## Homo sapiens C4orf50 – Uncharacterized protein C4orf50

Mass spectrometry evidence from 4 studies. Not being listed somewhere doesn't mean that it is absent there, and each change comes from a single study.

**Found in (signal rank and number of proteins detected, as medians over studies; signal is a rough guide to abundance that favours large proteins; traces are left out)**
- soleus muscle: rank 360 of 5800 (1 study)
- SEM cells: rank 3400 of 8100 (1 study)
- embryonic stem cells: rank 4500 of 8900 (1 study)
- embryoid bodies: rank 6000 of 8900 (1 study)

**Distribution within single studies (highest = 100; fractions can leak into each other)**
- embryonic stem cells 100, embryoid bodies 48, foreskin fibroblasts 36

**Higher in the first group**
- day 1 vs day 0 of doxycycline-induced NGN3 differentiation [human NGN3-inducible iPSC-derived neurons (NGN3m line) differentiated in culture]: quantified only in Day 1 (n=3)

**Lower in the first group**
- embryoid body differentiation vs undifferentiated stem cells [embryoid bodies differentiated from human H9 embryonic stem cells vs human H9 embryonic stem cells]: 1.4-fold (n=3)
- embryoid body differentiation vs undifferentiated stem cells [embryoid bodies differentiated from human HS980 embryonic stem cells vs human HS980 embryonic stem cells]: 2-fold (n=3)

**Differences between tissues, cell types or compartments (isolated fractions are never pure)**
- foreskin fibroblasts vs HS980 embryonic stem cells [Homo sapiens]: 2.7-fold lower (n=3)